Protein content of the cytosolic fraction from adult male rat prefrontal cortex [1-232 of 1163]

Soluble cytosolic proteins were prepared from the prefrontal cortex of untreated adult male Wistar rats and analysed by label-free tandem mass spectrometry. These animals served as controls in a study of chronic social isolation, a rat model of depression, and of the antidepressant fluoxetine, a selective serotonin reuptake inhibitor.

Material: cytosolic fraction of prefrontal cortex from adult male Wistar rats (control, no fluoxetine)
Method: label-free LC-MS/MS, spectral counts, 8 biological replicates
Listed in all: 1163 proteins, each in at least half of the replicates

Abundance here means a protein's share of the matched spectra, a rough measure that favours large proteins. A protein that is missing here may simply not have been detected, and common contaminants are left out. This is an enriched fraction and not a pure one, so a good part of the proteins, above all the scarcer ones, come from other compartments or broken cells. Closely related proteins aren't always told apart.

1. Ckb [P07335] [1.8%, usual location: cytoplasm and cytosol]
2. Actb [P60711] [1.6%, usual location: cytoplasm and cytoskeleton]
3. Eno1 [P04764] [1.1%, usual location: cytoplasm and cell membrane]
4. Atp5f1b [P10719] [1%, usual location: mitochondrion]
5. Pkm/Pklr [P11980] [0.87%, usual location: cytoplasm and nucleus]
6. Hsp90aa1 [P82995] [0.78%, usual location: nucleus and cytoplasm]
7. Ywhae [P62260] [0.77%, usual location: nucleus and cytoplasm]
8. Dpysl2 [P47942] [0.73%, usual location: cytoplasm and cytosol]
9. Cltc [P11442] [0.71%, usual location: cytoplasmic vesicle membrane and membrane]
10. Hk1/Hk2/Hk3 [P05708] [0.69%, usual location: mitochondrion and cytoplasm]
11. Hspd1 [P63039] [0.62%, usual location: mitochondrion]
12. Dnm1 [P21575] [0.62%, usual location: cytoplasmic vesicle and clathrin-coated vesicle]
13. Calm1/Calm2/Calm3 [P0DP29] [0.58%, usual location: cytoplasm and cytoskeleton]
14. Hspa8 [P63018] [0.58%, usual location: cytoplasm and melanosome]
15. Aldoa [P05065] [0.56%, usual location: cytoplasm and myofibril]
16. Aco2 [Q9ER34] [0.55%, usual location: mitochondrion]
17. Aldoc [P09117] [0.54%]
18. Eno2 [P07323] [0.53%, usual location: cytoplasm and cell membrane]
19. Nsf [Q9QUL6] [0.52%, usual location: cytoplasm]
20. Gapdh/Gapdhs [P04797] [0.5%, usual location: cytoplasm and cytosol]
21. Gdi1 [P50398] [0.5%, usual location: cytoplasm and Golgi]
22. Ldhb [P42123] [0.5%, usual location: cytoplasm and mitochondrion]
23. Ywhaz [P63102] [0.48%, usual location: cytoplasm and melanosome]
24. Stxbp1 [P61765] [0.46%, usual location: cytoplasm and cytosol]
25. Tubb4b [Q6P9T8] [0.46%, usual location: cytoplasm and cytoskeleton]
26. Hspa4 [O88600] [0.45%, usual location: cytoplasm]
27. Sptan1 [P16086] [0.44%, usual location: cytoplasm and cytoskeleton]
28. Pygb [P53534] [0.44%]
29. Uba1 [Q5U300] [0.43%, usual location: cytoplasm and mitochondrion]
30. Hsp90ab1 [P34058] [0.43%, usual location: cytoplasm and melanosome]
31. Tuba1a/Tuba3a [P68370] [0.43%, usual location: cytoplasm and cytoskeleton]
32. Gdi2 [P50399] [0.43%, usual location: cytoplasm and membrane]
33. Gpi [Q6P6V0] [0.42%, usual location: cytoplasm and secreted]
34. Pgk1 [P16617] [0.42%, usual location: cytoplasm and cytosol]
35. Atp6v1b2 [P62815] [0.42%, usual location: apical cell membrane and melanosome]
36. Actn1 [Q9Z1P2] [0.41%, usual location: cytoplasm and cytoskeleton]
37. Ap2b1 [P62944] [0.4%, usual location: cell membrane and membrane]
38. Crmp1 [Q62950] [0.4%, usual location: cytoplasm and cytoskeleton]
39. Mdh1 [O88989] [0.39%, usual location: cytoplasm and cytosol]
40. Pgam2/Pgam1 [P16290] [0.39%]
41. Gls [P13264] [0.39%, usual location: mitochondrion and cytoplasm]
42. Pfkp [P47860] [0.38%, usual location: cytoplasm]
43. Dnm1l [O35303] [0.38%, usual location: cytoplasm and cytosol]
44. Vcp [P46462] [0.38%, usual location: cytoplasm and cytosol]
45. Got2 [P00507] [0.37%, usual location: mitochondrion and cell membrane]
46. Ldha/Ldhc [P04642] [0.37%, usual location: cytoplasm]
47. Glud1 [P10860] [0.36%, usual location: mitochondrion and endoplasmic reticulum]
48. Tkt [P50137] [0.36%]
49. Map2 [P15146] [0.36%, usual location: cytoplasm and cytoskeleton]
50. Got1 [P13221] [0.35%, usual location: cytoplasm]
51. Uchl1 [Q00981] [0.35%, usual location: cytoplasm and endoplasmic reticulum]
52. Cfl1 [P45592] [0.34%, usual location: nucleus and cytoplasm]
53. Cadps [Q62717] [0.34%, usual location: synapse and cytoplasmic vesicle]
54. Mdh2 [P04636] [0.33%, usual location: mitochondrion]
55. Plcb2/Plcb1 [O89040] [0.33%]
56. Alb [P02770] [0.31%, usual location: secreted]
57. Ap2a2 [P18484] [0.31%, usual location: cell membrane and membrane]
58. Abat [P50554] [0.31%, usual location: mitochondrion]
59. Tpi1 [P48500] [0.31%, usual location: cytoplasm]
60. Eef2 [P05197] [0.29%, usual location: cytoplasm and nucleus]
61. Hspa9 [P48721] [0.29%, usual location: mitochondrion and nucleus]
62. Cand1/Cand2 [P97536] [0.28%, usual location: cytoplasm and nucleus]
63. Pebp1 [P31044] [0.28%, usual location: cytoplasm and membrane]
64. Sh3gl2 [O35179] [0.28%, usual location: cytoplasm and membrane]
65. Hsph1 [Q66HA8] [0.27%, usual location: cytoplasm]
66. Hsp90b1 [Q66HD0] [0.27%, usual location: endoplasmic reticulum and sarcoplasmic reticulum lumen]
67. Dpysl5 [Q9JHU0] [0.27%, usual location: cytoplasm]
68. Atic [O35567] [0.27%, usual location: cytoplasm and cytosol]
69. Cntn1 [Q63198] [0.26%, usual location: cell membrane]
70. Wdr1 [Q5RKI0] [0.26%, usual location: cytoplasm and cytoskeleton]
71. Synj1 [Q62910] [0.26%, usual location: membrane and cytoplasm]
72. Nrcam [P97686] [0.26%, usual location: cell membrane and cell projection]
73. Pgm1 [P38652] [0.26%, usual location: cytoplasm]
74. Pygm [P09812] [0.25%]
75. Pdia3 [P11598] [0.25%, usual location: endoplasmic reticulum and melanosome]
76. Pc [P52873] [0.25%, usual location: mitochondrion]
77. Ppia [P10111] [0.25%, usual location: cytoplasm and secreted]
78. Gda [Q9WTT6] [0.25%]
79. Atp5f1a [P15999] [0.24%, usual location: mitochondrion and cell membrane]
80. Dpysl4 [Q62951] [0.24%, usual location: cytoplasm]
81. Ppp3ca [P63329] [0.24%, usual location: cytoplasm and cell membrane]
82. Amph/Bin2 [O08838] [0.23%, usual location: cytoplasmic vesicle and secretory vesicle]
83. Actc1/Acta1 [P68035] [0.23%, usual location: cytoplasm and cytoskeleton]
84. Stip1 [O35814] [0.23%, usual location: cytoplasm and nucleus]
85. Eif4a3/Eif4a2 [Q3B8Q2] [0.23%, usual location: nucleus and cytoplasm]
86. Cap1 [Q08163] [0.23%, usual location: cell membrane]
87. Scrn1 [Q6AY84] [0.23%, usual location: cytoplasm]
88. Pafah1b1 [P63004] [0.23%, usual location: cytoplasm and cytoskeleton]
89. Arf3/Arf2 [P61206] [0.23%, usual location: Golgi and cytoplasm]
90. Tnr [Q05546] [0.23%, usual location: secreted and extracellular space]
91. Ddah1 [O08557] [0.23%]
92. Pnp [P85973] [0.23%, usual location: cytoplasm]
93. Gstm7 [P08009] [0.22%, usual location: cytoplasm]
94. Dpysl3 [Q62952] [0.22%, usual location: cytoplasm and cell projection]
95. Ywhah [P68511] [0.22%, usual location: cytoplasm]
96. Kpnb1 [P52296] [0.22%, usual location: cytoplasm and nucleus]
97. Pak1 [P35465] [0.22%, usual location: cytoplasm and cell junction]
98. Pfkm [P47858] [0.22%, usual location: cytoplasm]
99. Ppp1r7 [Q5HZV9] [0.22%, usual location: nucleus]
100. Cap2 [P52481] [0.22%, usual location: cell membrane]
101. Vcl [P85972] [0.21%, usual location: cell membrane and cell junction]
102. Calr [P18418] [0.21%, usual location: endoplasmic reticulum and cytoplasm]
103. Cndp2 [Q6Q0N1] [0.21%, usual location: cytoplasm]
104. Aldh6a1 [Q02253] [0.21%, usual location: mitochondrion]
105. Pitpna [P16446] [0.21%, usual location: cytoplasm and nucleus]
106. Oxct1 [B2GV06] [0.21%, usual location: mitochondrion]
107. Fkbp1a [Q62658] [0.21%, usual location: cytoplasm and cytosol]
108. Fscn1 [P85845] [0.2%, usual location: cytoplasm and cytosol]
109. Prdx6 [O35244] [0.2%, usual location: cytoplasm and lysosome]
110. Bin1 [O08839] [0.2%, usual location: nucleus and cytoplasm]
111. Idh3a [Q99NA5] [0.2%, usual location: mitochondrion]
112. Dpp3 [O55096] [0.2%, usual location: cytoplasm]
113. Cct2 [Q5XIM9] [0.2%, usual location: cytoplasm]
114. Nme1 [Q05982] [0.2%, usual location: cytoplasm and nucleus]
115. Oat [P04182] [0.2%, usual location: mitochondrion]
116. Tf [P12346] [0.2%, usual location: secreted]
117. Pacsin1 [Q9Z0W5] [0.2%, usual location: cytoplasm and cell projection]
118. Ahcy [P10760] [0.2%, usual location: cytoplasm and melanosome]
119. Idh3B [Q68FX0] [0.2%, usual location: mitochondrion]
120. Actn4 [Q9QXQ0] [0.2%, usual location: nucleus and cytoplasm]
121. Nefh/Prph/Vim/… [P16884] [0.2%, usual location: cytoplasm and cytoskeleton]
122. Gnao1 [P59215] [0.2%, usual location: cell membrane and membrane]
123. Tpm3 [Q63610] [0.19%, usual location: cytoplasm and cytoskeleton]
124. Mapk1 [P63086] [0.19%, usual location: cytoplasm and cytoskeleton]
125. Crym [Q9QYU4] [0.19%, usual location: cytoplasm]
126. Dld [Q6P6R2] [0.19%, usual location: mitochondrion and nucleus]
127. Snap91 [Q05140] [0.19%, usual location: cell membrane and membrane]
128. Pcmt1 [P22062] [0.19%, usual location: cytoplasm and cytosol]
129. Ywhab [P35213] [0.19%, usual location: cytoplasm and melanosome]
130. Oxr1 [Q4V8B0] [0.19%, usual location: mitochondrion]
131. Aldh5a1 [P51650] [0.19%, usual location: mitochondrion]
132. Idh1 [P41562] [0.19%, usual location: cytoplasm and cytosol]
133. Ywhaq [P68255] [0.18%, usual location: cytoplasm]
134. Napa [P54921] [0.18%, usual location: cell membrane]
135. Eef1a1 [P62630] [0.18%, usual location: cytoplasm and nucleus]
136. Hbb [P02091] [0.18%]
137. Syn1 [P09951] [0.18%, usual location: synapse and Golgi]
138. Ckmt2/Ckmt1 [P09605] [0.18%, usual location: mitochondrion]
139. Arhgdia [Q5XI73] [0.17%, usual location: cytoplasm]
140. Bcan [P55068] [0.17%, usual location: secreted and extracellular space]
141. Cs [Q8VHF5] [0.17%, usual location: mitochondrion]
142. Xpnpep1 [O54975] [0.17%, usual location: cytoplasm]
143. Atp6v1e1 [Q6PCU2] [0.17%, usual location: apical cell membrane and cytoplasmic vesicle]
144. Ywhag [P61983] [0.17%, usual location: cytoplasm and cytosol]
145. Napb [P85969] [0.17%, usual location: membrane]
146. Ahcyl1 [B5DFN2] [0.17%, usual location: endoplasmic reticulum and cytoplasm]
147. Hspa5 [P06761] [0.16%, usual location: endoplasmic reticulum and melanosome]
148. Aldh2 [P11884] [0.16%, usual location: mitochondrion]
149. Septin11 [B3GNI6] [0.16%, usual location: cytoplasm and cytoskeleton]
150. Acat1 [P17764] [0.16%, usual location: mitochondrion]
151. Ncam1 [P13596] [0.16%, usual location: cell membrane]
152. Atp6v1c1/Atp6v1c2 [Q5FVI6] [0.16%, usual location: cytoplasmic vesicle and secretory vesicle]
153. Park7 [O88767] [0.16%, usual location: cell membrane and cytoplasm]
154. Acot7 [Q64559] [0.16%, usual location: cytoplasm and cytosol]
155. Akr1a1 [P51635] [0.16%, usual location: cytoplasm and cytosol]
156. Me1 [P13697] [0.16%, usual location: cytoplasm]
157. Fh [P14408] [0.16%, usual location: mitochondrion and cytoplasm]
158. Hyou1 [Q63617] [0.16%, usual location: endoplasmic reticulum]
159. Basp1 [Q05175] [0.16%, usual location: cell membrane and cell projection]
160. Ncdn [O35095] [0.16%, usual location: cytoplasm and cytosol]
161. Syn2 [Q63537] [0.16%, usual location: synapse]
162. Gnb1 [P54311] [0.16%]
163. Ppp3r2/Ppp3r1 [P28470] [0.15%, usual location: mitochondrion]
164. Pfn1 [P62963] [0.15%, usual location: cytoplasm and cytoskeleton]
165. Prep [O70196] [0.15%, usual location: cytoplasm]
166. Otub1 [B2RYG6] [0.15%, usual location: cytoplasm]
167. Sec14l2/Sec14l3 [Q99MS0] [0.15%, usual location: cytoplasm and nucleus]
168. Prkar2b [P12369] [0.15%, usual location: cytoplasm and cell membrane]
169. Ogdh [Q5XI78] [0.15%, usual location: mitochondrion and nucleus]
170. Ndrg2 [Q8VBU2] [0.15%, usual location: cytoplasm and perinuclear region]
171. Actr3 [Q4V7C7] [0.15%, usual location: cytoplasm and cytoskeleton]
172. Hba1 [P01946] [0.15%]
173. Pdxk [O35331] [0.15%, usual location: cytoplasm and cytosol]
174. Impact [Q5GFD9] [0.15%, usual location: cytoplasm]
175. Crk [Q63768] [0.15%, usual location: cytoplasm and cell membrane]
176. Csnk2a1 [P19139] [0.15%, usual location: nucleus]
177. Fasn [P12785] [0.15%, usual location: cytoplasm and melanosome]
178. Sdha [Q920L2] [0.15%, usual location: mitochondrion]
179. Coro1a [Q91ZN1] [0.14%, usual location: cytoplasm and cytoskeleton]
180. Sars1 [Q6P799] [0.14%, usual location: cytoplasm and nucleus]
181. Aldh7a1 [Q64057] [0.14%, usual location: cytoplasm and cytosol]
182. Ak1 [P39069] [0.14%, usual location: cytoplasm]
183. Rab6a [Q9WVB1] [0.14%, usual location: Golgi and cytoplasmic vesicle]
184. Idh2 [P56574] [0.14%, usual location: mitochondrion]
185. Acad9 [B1WC61] [0.14%, usual location: mitochondrion]
186. Hprt1 [P27605] [0.14%, usual location: cytoplasm]
187. Glo1 [Q6P7Q4] [0.14%]
188. Stx1a [P32851] [0.14%, usual location: cytoplasmic vesicle and secretory vesicle]
189. Ap1b1 [P52303] [0.14%, usual location: Golgi and cytoplasmic vesicle]
190. Pfkl [P30835] [0.14%, usual location: cytoplasm]
191. Phgdh [O08651] [0.14%]
192. Map2k1 [Q01986] [0.14%, usual location: cytoplasm and cytoskeleton]
193. Snca [P37377] [0.14%, usual location: cytoplasm and membrane]
194. Aars1 [P50475] [0.14%, usual location: cytoplasm and nucleus]
195. Aco1 [Q63270] [0.14%, usual location: cytoplasm and cytosol]
196. Enoph1 [Q5PPH0] [0.14%, usual location: cytoplasm and nucleus]
197. Prdx5 [Q9R063] [0.14%, usual location: mitochondrion and cytoplasm]
198. Ca2 [P27139] [0.14%, usual location: cytoplasm and cell membrane]
199. Acsf2 [Q499N5] [0.14%, usual location: mitochondrion]
200. Calb1 [P07171] [0.14%]
201. P4hb [P04785] [0.13%, usual location: endoplasmic reticulum and melanosome]
202. Cct5 [Q68FQ0] [0.13%, usual location: cytoplasm and cytoskeleton]
203. G6pdx [P05370] [0.13%, usual location: cytoplasm and cytosol]
204. Glod4 [Q5I0D1] [0.13%, usual location: mitochondrion]
205. Nsfl1c [O35987] [0.13%, usual location: nucleus and Golgi]
206. Septin7 [Q9WVC0] [0.13%, usual location: cytoplasm and chromosome]
207. Pdxp [Q8VD52] [0.13%, usual location: cytoplasm and cytosol]
208. Tcp1 [P28480] [0.13%, usual location: cytoplasm and cytosol]
209. Lta4h [P30349] [0.13%, usual location: cytoplasm]
210. Fahd2a [B2RYW9] [0.13%, usual location: mitochondrion]
211. Ddx39a/Ddx39b [Q5U216] [0.13%, usual location: nucleus and cytoplasm]
212. Septin1/Septin5 [Q5EB96] [0.13%, usual location: cytoplasm and cytoskeleton]
213. Cct3 [Q6P502] [0.13%, usual location: cytoplasm]
214. Gsta1/Gsta2/Gsta3/… [P00502] [0.13%, usual location: cytoplasm]
215. Glul [P09606] [0.13%, usual location: cytoplasm and cytosol]
216. Cnp [P13233] [0.13%, usual location: membrane and melanosome]
217. Lap3 [Q68FS4] [0.13%, usual location: cytoplasm]
218. Tagln3 [P37805] [0.13%]
219. Taldo1 [Q9EQS0] [0.13%, usual location: nucleus and cytoplasm]
220. Tpp2 [Q64560] [0.13%, usual location: cytoplasm and nucleus]
221. Epn1 [O88339] [0.13%, usual location: cytoplasm and cell membrane]
222. Eif5a [Q3T1J1] [0.12%, usual location: cytoplasm and nucleus]
223. Ppid [Q6DGG0] [0.12%, usual location: cytoplasm and nucleus]
224. Rab3a [P63012] [0.12%, usual location: cytoplasm and cytosol]
225. Etfa [P13803] [0.12%, usual location: mitochondrion]
226. Itpa [D3ZW55] [0.12%, usual location: cytoplasm]
227. Psmd2 [Q4FZT9] [0.12%]
228. P56571 – ES1 protein homolog, mitochondrial [0.12%, usual location: mitochondrion]
229. Prdx1 [Q63716] [0.12%, usual location: cytoplasm]
230. Ppp2cb/Ppp4c [P62716] [0.12%, usual location: cytoplasm and nucleus]
231. Capza2 [Q3T1K5] [0.12%]
232. Acat2 [Q5XI22] [0.12%, usual location: cytoplasm and cytosol]

The most abundant proteins are glycolytic enzymes, brain creatine kinase, cytoskeletal proteins and chaperones, with neuronal proteins such as gamma-enolase, dynamin-1 and syntaxin-binding protein 1 also ranked highly. Several mitochondrial enzymes, including ATP synthase beta, aconitase and glutaminase, also rank high, so the fraction carries some mitochondrial material.